Compounds identified in pooled tissues of kochia (Bassia scoparia) by LC-MS/MS

Bassia scoparia, commonly called kochia, is a fast-growing annual weed of the amaranth family. It is widespread on rangeland and cropland and is notorious for evolving herbicide resistance. Extracts from several of its tissues were combined and analysed by liquid chromatography with tandem mass spectrometry. Compounds were named by matching their fragment spectra to reference libraries, after redundant spectra had been removed.

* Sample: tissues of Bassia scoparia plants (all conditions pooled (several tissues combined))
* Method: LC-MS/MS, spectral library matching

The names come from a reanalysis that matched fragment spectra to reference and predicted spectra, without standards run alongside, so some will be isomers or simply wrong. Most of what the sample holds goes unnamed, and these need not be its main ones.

* 11-Oxo-alpha-amyrin
* 2-Isopropylmalic acid
* 3'-AMP
* 4-Hydroxybenzoic acid
* 5'-Methylthioadenosine
* Adenine
* Azelaic acid
* Caffeoylputrescine
* Choline
* Citramalic acid
* Citric acid
* Coniferyl aldehyde
* Dopamine
* Feruloylputrescine
* Feruloyltyramine
* Guanosine
* Jasmonic acid
* Malic acid
* Met-Phe
* N-Acetylphenylalanine
* N-Acetyltryptophan
* N-Feruloyl-3-methoxytyramine
* N-trans-Caffeoyltyramine
* N-trans-Feruloyloctopamine
* N6-Succinyladenosine
* Pantothenic acid
* Phenylalanine
* Phosphocholine
* Riboflavin
* S-Methylmethionine
* Sebacic acid
* Serylphenylalanine
* Suberic acid
* Syringic acid
* Thr-Phe
* Tryptophan
* Undecanedioic acid

A notable share of the identifications are hydroxycinnamic acid amides, in which ferulic or caffeic acid is joined to putrescine, tyramine, octopamine or 3-methoxytyramine. Plants build these phenylpropanoid conjugates into cell walls and as part of defence. The names rest on spectral matching alone, so they are tentative and carry no information on amounts.